== Schizosaccharomyces pombe Uncharacterized RNA-binding protein C660.15 (SPBC660.15) ==

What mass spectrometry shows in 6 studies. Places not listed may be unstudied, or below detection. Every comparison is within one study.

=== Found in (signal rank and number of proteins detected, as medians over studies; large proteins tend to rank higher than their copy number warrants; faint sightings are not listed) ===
* cultured cells | rank 910 of 1800 (4 studies, 640 to 1800)

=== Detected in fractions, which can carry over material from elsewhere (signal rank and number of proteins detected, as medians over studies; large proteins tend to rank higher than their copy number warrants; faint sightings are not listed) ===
* cultured cells, culture medium | rank 530 of 2800 (1 study)

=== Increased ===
* phosphate-free medium for 12 h vs before starvation, in Schizosaccharomyces pombe whole-cell lysates: 1.3x
* phosphate-free medium for 24 h vs before starvation, in Schizosaccharomyces pombe whole-cell lysates: 1.3x